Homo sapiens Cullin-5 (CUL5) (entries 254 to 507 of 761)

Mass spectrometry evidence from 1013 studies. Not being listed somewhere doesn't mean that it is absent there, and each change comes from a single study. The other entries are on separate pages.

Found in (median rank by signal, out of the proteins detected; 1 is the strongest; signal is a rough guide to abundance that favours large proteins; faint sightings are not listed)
- differentiated neural progenitor cells: rank 1900 of 5900 (1 study)
- embryoid bodies: rank 2100 of 7200 (1 study)
- U1 cells (Homo sapiens with Human immunodeficiency virus 1): rank 2000 of 6400 (1 study)
- prostate cancer organoids: rank 2100 of 7100 (1 study)
- nasal epithelium ALI culture: rank 1600 of 4300 (1 study)
- T-ALL cells: rank 2200 of 7500 (1 study)
- AML cells: rank 1900 of 5800 (4 studies, 480 to 3600)
- tear fluid: rank 1400 of 3200 (2 studies, 870 to 2000)
- cerebral organoids: rank 2000 of 6100 (7 studies, 870 to 2500)
- pluripotent stem cell-derived neurons: rank 1600 of 4100 (1 study)
- memory T cells: rank 1900 of 5500 (1 study)
- occipital cortex: rank 1600 of 3800 (1 study)
- dermal lymphatic endothelial cells: rank 1700 of 4600 (1 study)
- liver sinusoidal endothelial cells: rank 2100 of 6800 (1 study)
- chronic lymphocytic leukemia cells: rank 1600 of 3800 (3 studies, 1000 to 2700)
- nasal epithelium ALI culture (Homo sapiens with Severe acute respiratory syndrome coronavirus 2): rank 1700 of 4300 (1 study)
- blood neutrophils: rank 1600 of 3900 (6 studies, 93 to 2300)
- sperm: rank 1700 of 4500 (6 studies, 710 to 2600)
- pericytes (Homo sapiens with Human immunodeficiency virus 1 with Severe acute respiratory syndrome coronavirus 2): rank 2000 of 6500 (1 study)
- GSC456 glioblastoma stem cells: rank 2100 of 7000 (1 study)
- myoblasts (Homo sapiens with Zika virus): rank 1500 of 3300 (1 study)
- H460 cells: rank 2100 of 6500 (1 study)
- melanoma: rank 2200 of 7300 (3 studies, 1800 to 3300)
- exocrine pancreas parenchyma: rank 2000 of 5900 (1 study)
- dermal fibroblasts: rank 1900 of 5700 (9 studies, middle half 1600 to 2800)
- HL-60 cells: rank 1900 of 5500 (4 studies, 1200 to 2700)
- type 1 skeletal muscle fibers: rank 1100 of 1900 (1 study)
- HaCaT cells (Homo sapiens with Human alphaherpesvirus 1): rank 1900 of 5800 (1 study)
- neutrophils: rank 1400 of 3100 (4 studies, 210 to 2100)
- Kasumi-1 cells: rank 1700 of 4500 (3 studies, 1000 to 2300)
- bronchoalveolar lavage fluid: rank 1500 of 3200 (2 studies, 890 to 2000)
- hepatic stellate cells: rank 2100 of 6400 (1 study)
- KARPAS-45 cells: rank 1500 of 3400 (1 study)
- TT cells: rank 2300 of 8100 (1 study)
- astrocytes (Homo sapiens with Severe acute respiratory syndrome coronavirus 2): rank 1900 of 5600 (1 study)
- hTERT RPE-1 cells: rank 2200 of 7100 (3 studies, 940 to 3000)
- skull: rank 1700 of 4200 (2 studies, 1100 to 2300)
- iPSC-derived cardiomyocytes: rank 2000 of 6000 (7 studies, 1400 to 3300)
- pericytes (Homo sapiens with Severe acute respiratory syndrome coronavirus 2): rank 2100 of 6500 (1 study)
- MOLT-4 cells: rank 2000 of 5600 (2 studies, 1600 to 2400)
- meninges: rank 1400 of 2800 (2 studies, 970 to 1800)
- THP-1 macrophages: rank 1800 of 4900 (7 studies, 820 to 2600)
- LOUCY cells: rank 1600 of 3600 (1 study)
- SaOS-2 cells: rank 1900 of 5400 (2 studies, 1500 to 2400)
- Hep3B2.1-7 cells: rank 2100 of 6600 (1 study)
- heart: rank 1700 of 4200 (3 studies, 1600 to 2800)
- astrocytes (Homo sapiens with Human immunodeficiency virus 1 with Severe acute respiratory syndrome coronavirus 2): rank 2000 of 5600 (1 study)
- parietal cortex: rank 1600 of 3700 (1 study)
- mesenchymal stem cells: rank 2100 of 6300 (3 studies, 1900 to 2200)
- skeletal muscle myotubes: rank 1600 of 3400 (2 studies, 890 to 2200)
- iPSC-derived neurons: rank 2200 of 6900 (5 studies, 850 to 3300)
- medulla oblongata: rank 1400 of 2900 (1 study)
- skin mast cells: rank 1400 of 2900 (1 study)
- esophagus: rank 2100 of 5900 (2 studies, 1100 to 3000)
- proximal tubular epithelial cells: rank 2100 of 6400 (1 study)
- MM6 cells: rank 2100 of 5900 (1 study)
- Capan-2 cells: rank 1900 of 4900 (1 study)
- U937 cells: rank 2100 of 6100 (4 studies, 1400 to 3100)
- OKF6/TERT1 cells: rank 1700 of 4100 (1 study)
- HCT-15 cells: rank 2000 of 5400 (1 study)
- iPSC-derived endothelial cells: rank 2200 of 6700 (1 study)
- breast tumor: rank 1800 of 4600 (5 studies, 1400 to 2900)
- MV4-11 cells: rank 2300 of 7000 (4 studies, 2200 to 2600)
- astrocytes: rank 1700 of 4000 (2 studies, 1600 to 1900)
- KM12L4a cells: rank 2000 of 5600 (1 study)
- 293T cells: rank 2000 of 5400 (2 studies, 1500 to 2500)
- HCC1937 cells: rank 1700 of 4100 (1 study)
- SET-2 cells: rank 2100 of 5900 (1 study)
- Merkel cell carcinoma xenograft tumor (Homo sapiens with Mus musculus): rank 2800 of 11000 (1 study)
- A375 cells: rank 2100 of 6100 (11 studies, middle half 1800 to 2500)
- LP-1 cells: rank 2500 of 8100 (1 study)
- olfactory bulb: rank 1500 of 3000 (2 studies, 1400 to 1600)
- iPSC-derived myoblasts: rank 2100 of 5700 (1 study)
- KGN cells: rank 1800 of 4100 (3 studies, 1700 to 2600)
- iPSC-derived astrocytes: rank 2300 of 6800 (4 studies, 2200 to 3700)
- UM-UC-3 cells: rank 1800 of 4100 (2 studies, 1700 to 1900)
- HaCaT cells: rank 2300 of 7100 (4 studies, 2000 to 2600)
- perirhinal cortex: rank 1900 of 4900 (1 study)
- GAMG cells: rank 2300 of 7000 (2 studies, 2000 to 2600)
- keratinocytes: rank 1800 of 4100 (4 studies, 1500 to 2800)
- Ishikawa cells: rank 2000 of 5400 (2 studies, 1800 to 2300)
- HEL92.1.7 cells: rank 2100 of 5800 (1 study)
- bone marrow reticulocytes: rank 1200 of 1700 (1 study)
- Tig120 fibroblasts: rank 1600 of 3500 (1 study)
- interventricular septum: rank 2100 of 5400 (1 study)
- SW1463 cells: rank 2600 of 8600 (1 study)
- mitral valve: rank 1500 of 3000 (1 study)
- glioblastoma cells: rank 2400 of 7200 (3 studies, 1400 to 2700)
- skin fibroblasts: rank 1900 of 4400 (7 studies, 810 to 4600)
- NB4 cells: rank 2000 of 4900 (2 studies, 1800 to 2100)
- Mono-Mac-6 cells: rank 2200 of 6000 (1 study)
- QH cells: rank 1700 of 3500 (1 study)
- DLD-1 cells: rank 2100 of 5600 (6 studies, 1200 to 2600)
- skull bone marrow: rank 1900 of 4300 (1 study)
- HEK293 cells: rank 2300 of 6700 (38 studies, middle half 1700 to 3100)
- P12-ICHIKAWA cells: rank 1600 of 3300 (1 study)
- CD4+CCR6+ T cells: rank 2000 of 5000 (1 study)
- iPSC-derived midbrain dopaminergic neurons: rank 2300 of 6800 (2 studies, 2200 to 2500)
- Huh7 cells (Homo sapiens with MERS coronavirus): rank 2400 of 6900 (1 study)
- mobilized peripheral blood CD34+ cells: rank 2600 of 8300 (1 study)
- UT-7 cells: rank 2200 of 5900 (1 study)
- CCRF-CEM cells: rank 1700 of 3600 (1 study)
- HEK293T cells: rank 2100 of 5700 (35 studies, middle half 1600 to 2500)
- glioma stem cells: rank 2400 of 7000 (3 studies, 990 to 4800)
- gingival fibroblasts (Homo sapiens with Human alphaherpesvirus 1): rank 2100 of 5200 (1 study)
- HCT116 cells: rank 2200 of 6000 (24 studies, middle half 1700 to 2700)
- 293T cells (Homo sapiens with Severe acute respiratory syndrome coronavirus 2): rank 2500 of 7600 (1 study)
- skin: rank 1900 of 4200 (6 studies, 1300 to 2300)
- MCF-7 cells: rank 2300 of 6600 (17 studies, middle half 1600 to 2800)
- enteroids: rank 2300 of 6300 (1 study)
- HT-29 cells: rank 2600 of 8300 (4 studies, 1400 to 4000)
- HPB-ALL cells: rank 1600 of 3200 (1 study)
- cardiac organoids: rank 2100 of 5200 (2 studies, 1900 to 2300)
- iPSC-derived macrophages: rank 2100 of 5300 (3 studies, 2000 to 3000)
- cultured breast cell line: rank 2400 of 6900 (1 study)
- cardiac endothelial cells: rank 2700 of 8400 (1 study)
- HAP1 cells: rank 2400 of 7100 (11 studies, middle half 2000 to 2700)
- pancreatic stroma: rank 2100 of 5300 (1 study)
- platelets: rank 1700 of 3300 (4 studies, 1200 to 2400)
- LX-2 cells: rank 2500 of 7300 (2 studies, 2400 to 2600)
- colon organoids: rank 2100 of 5400 (2 studies, 1600 to 2700)
- HMy2.C1R cells: rank 2600 of 7700 (1 study)
- AsPC-1 cells: rank 2100 of 5300 (2 studies, 1900 to 2300)
- WaGa cells (Homo sapiens with Merkel cell polyomavirus): rank 1900 of 4200 (1 study)
- HSB-2 cells: rank 1700 of 3300 (1 study)
- EA.hy926 cells: rank 2600 of 7900 (2 studies, 2500 to 2700)
- monocytes (Homo sapiens with Zika virus): rank 1600 of 2800 (1 study)
- temporal lobe: rank 1800 of 3800 (1 study)
- trigeminal ganglion: rank 1400 of 2300 (1 study)
- RS4;11 cells: rank 2300 of 5800 (1 study)
- neurons: rank 2200 of 5800 (1 study)
- THP-1 cells: rank 2300 of 6100 (10 studies, middle half 2100 to 3100)
- PEER cells: rank 1700 of 3400 (1 study)
- leukemic stem/progenitor cells: rank 2600 of 7800 (1 study)
- QBI-293 cells: rank 2500 of 7000 (1 study)
- pancreatic islets: rank 2000 of 4700 (3 studies, 1200 to 2000)
- kidney: rank 1900 of 4200 (4 studies, 1100 to 2200)
- AML blasts: rank 2300 of 5800 (2 studies, 2100 to 2400)
- adipocytes: rank 1800 of 3700 (2 studies, 1400 to 2300)
- gastric cancer cell lines: rank 2600 of 7500 (1 study)
- PANC-1 and stellate cell co-culture: rank 1400 of 2000 (1 study)
- AC16 cells: rank 2400 of 6500 (2 studies, 1800 to 3100)
- lymphoma cell lines: rank 2900 of 9100 (1 study)
- ALL-SIL cells: rank 1700 of 3300 (1 study)
- substantia nigra: rank 2200 of 5000 (2 studies, 1800 to 2500)
- 1321N1 cells: rank 3200 of 11000 (1 study)
- aortic endothelial cells: rank 2400 of 6100 (2 studies, 1500 to 3300)
- honeycomb cyst airway: rank 1800 of 3500 (1 study)
- mature monocyte-derived dendritic cells (Homo sapiens with human herpesvirus 1): rank 1900 of 3800 (1 study)
- neural progenitor cells: rank 2600 of 7300 (3 studies, 2100 to 2600)
- Huh7 cells (Homo sapiens with SARS coronavirus): rank 2500 of 6500 (1 study)
- skin organoid epidermis: rank 2600 of 7100 (1 study)
- Flp-In 293 cells: rank 2700 of 7700 (1 study)
- middle temporal gyrus: rank 1700 of 3200 (1 study)
- ovarian carcinoma: rank 2000 of 4400 (1 study)
- HUVEC: rank 2500 of 6500 (5 studies, 1200 to 2900)
- HT-1080 cells: rank 2800 of 8200 (3 studies, 2400 to 3200)
- Huh1 cells: rank 2400 of 5900 (2 studies, 1400 to 3300)
- colon goblet cells: rank 2500 of 6800 (1 study)
- Calu-3 cells: rank 2700 of 7400 (2 studies, 2100 to 3200)
- BJ-5ta cells: rank 2500 of 6400 (1 study)
- endothelial colony forming cells: rank 2800 of 8300 (1 study)
- brain microvascular endothelial cells: rank 2200 of 4900 (5 studies, 1900 to 2700)
- PL-21 cells: rank 2400 of 5700 (1 study)
- embryonic stem cells: rank 2600 of 7200 (5 studies, 1300 to 3100)
- vertebra bone marrow: rank 2300 of 5400 (1 study)
- SKM-1 cells: rank 2400 of 6000 (1 study)
- monocyte-derived mature dendritic cells (Homo sapiens with Human alphaherpesvirus 1): rank 2000 of 3900 (1 study)
- monocytes: rank 1700 of 2800 (1 study)
- granulosa cells: rank 2000 of 4000 (4 studies, 1100 to 2500)
- prostate tumor orthograft (Homo sapiens with Mus musculus): rank 1700 of 3000 (1 study)
- double-positive cells: rank 2400 of 5800 (1 study)
- NCI-H292 cells: rank 2400 of 6000 (1 study)
- OPM-2 cells: rank 2800 of 8100 (1 study)
- pancreas: rank 2500 of 6200 (3 studies, 2200 to 2800)
- lung: rank 2400 of 5800 (5 studies, 1100 to 2900)
- U251 cells: rank 2600 of 6600 (2 studies, 2100 to 3100)
- kidney endothelial cells: rank 2900 of 8500 (1 study)
- A549 cells (Homo sapiens with Influenza A virus): rank 2600 of 7100 (4 studies, 2500 to 3400)
- sensorimotor cortex: rank 1800 of 3200 (1 study)
- anterior lens capsule: rank 2300 of 5500 (1 study)
- EOL-1 cells: rank 2400 of 5900 (1 study)
- OE33 cells: rank 2200 of 4600 (2 studies, 1600 to 2700)
- ML-2 cells: rank 2400 of 5800 (1 study)
- lung endothelial cells: rank 2900 of 8500 (1 study)
- liver: rank 2300 of 5000 (12 studies, middle half 2100 to 2800)
- MOLM-13 cells: rank 2400 of 5800 (3 studies, 1500 to 3000)
- pancreatic cancer cells: rank 2500 of 6300 (3 studies, 2100 to 2900)
- IMR-90 cells: rank 2800 of 7500 (1 study)
- internal thoracic artery endothelial cells: rank 1800 of 3000 (1 study)
- peripheral blood leukemia cells: rank 2400 of 5600 (3 studies, 2400 to 3200)
- pelvis bone marrow: rank 2400 of 5500 (1 study)
- umbilical vein endothelial cells: rank 2400 of 5600 (4 studies, 1300 to 3300)
- SKOV3-IP1 cells: rank 2600 of 6300 (1 study)
- SW480 cells: rank 2700 of 6900 (7 studies, 900 to 3200)
- intermediate monocytes: rank 2100 of 4100 (1 study)
- coronary artery smooth muscle cells: rank 2000 of 3600 (2 studies, 1900 to 2000)
- blood outgrowth endothelial cells: rank 3000 of 8300 (1 study)
- conventional CD4+ T cells: rank 1800 of 3000 (1 study)
- peripheral blood leukocytes: rank 2100 of 4100 (1 study)
- choroid plexus organoids: rank 2600 of 6300 (1 study)
- HEL cells: rank 2400 of 5500 (1 study)
- Ramos cells: rank 2400 of 5500 (4 studies, 2100 to 3500)
- limbal epithelial stem cells: rank 2100 of 4100 (1 study)
- SK-BR-3 cells: rank 2500 of 5700 (2 studies, 980 to 4000)
- HepG2 cells: rank 2700 of 7000 (16 studies, middle half 2000 to 3200)
- HMC3 cells: rank 3000 of 8100 (2 studies, 2000 to 3900)
- A549 cells: rank 2800 of 7100 (20 studies, middle half 2500 to 3100)
- MOLT-16 cells: rank 1900 of 3400 (1 study)
- iPSC-derived midbrain progenitor cells: rank 2700 of 6700 (1 study)
- brain organoids (Homo sapiens with Oropouche virus): rank 2400 of 5200 (1 study)
- liver metastasis: rank 2800 of 7000 (1 study)
- thymus: rank 1800 of 3100 (1 study)
- liver endothelial cells: rank 3000 of 8400 (1 study)
- SK-MEL-147 cells: rank 2900 of 8000 (1 study)
- SCC13 cells: rank 2200 of 4400 (1 study)
- induced pluripotent stem cells: rank 2900 of 7700 (14 studies, middle half 2600 to 3600)
- OCI-AML2 cells: rank 2400 of 5200 (2 studies, 2300 to 2500)
- T-REx-293 cells: rank 2800 of 7100 (2 studies, 1800 to 3800)
- craniopharyngioma: rank 2000 of 3600 (1 study)
- SW480 and SW620 cells: rank 2000 of 3700 (1 study)
- brainstem organoids: rank 1800 of 3000 (1 study)
- myotubes: rank 2000 of 3500 (2 studies, 1400 to 2500)
- iPS cells: rank 2200 of 4300 (3 studies, 2000 to 3500)
- 3D bone model: rank 1900 of 3300 (1 study)
- microglia: rank 2900 of 7200 (1 study)
- pelvis: rank 2500 of 5400 (1 study)
- A549-ACE2 cells: rank 2500 of 5700 (3 studies, 1300 to 3100)
- ERα-CALUX cells: rank 2300 of 4700 (1 study)
- HUVEC-CS cells: rank 2600 of 5900 (1 study)
- induced regulatory T cells: rank 2000 of 3500 (1 study)
- HFF-1 cells: rank 2300 of 4700 (4 studies, 1800 to 2600)
- SK-N-BE(2)-C cells: rank 2300 of 4700 (1 study)
- THP-1 cells (Homo sapiens with Semliki Forest virus): rank 2400 of 4900 (1 study)
- monocyte-derived macrophages: rank 2600 of 5800 (5 studies, 1900 to 3300)
- monocyte-derived mature dendritic cells: rank 2100 of 3900 (1 study)
- SiHa cells (Homo sapiens with Human papillomavirus type 16): rank 2100 of 3900 (1 study)
- esophageal epithelium: rank 1700 of 2500 (1 study)
- mature monocyte-derived dendritic cells (Homo sapiens with human herpesvirus 2): rank 2100 of 3800 (1 study)
- RERF-LC-KJ cells: rank 1900 of 3300 (1 study)
- trophoblast stem cells: rank 2500 of 5200 (2 studies, 2300 to 2600)
- neuroepithelial stem cells: rank 1900 of 3200 (1 study)
- WI-38 cells: rank 1700 of 2500 (1 study)
- H1792 cells: rank 1800 of 2900 (1 study)
- UMRC-2 cells: rank 1700 of 2400 (1 study)
- coronary artery endothelial cells: rank 2400 of 4800 (1 study)
- myospheres: rank 1700 of 2500 (1 study)
- vertebra: rank 2600 of 5700 (1 study)
- colon: rank 2300 of 4400 (4 studies, 2100 to 2500)
- patient-derived tumoroids: rank 2800 of 6600 (1 study)
- H1299 cells: rank 3000 of 7500 (2 studies)
- MEG-01 cells: rank 2900 of 7300 (2 studies, 2700 to 3200)
- D283 Med cells: rank 3400 of 9600 (1 study)
- KYSE-270 cells: rank 3100 of 8300 (1 study)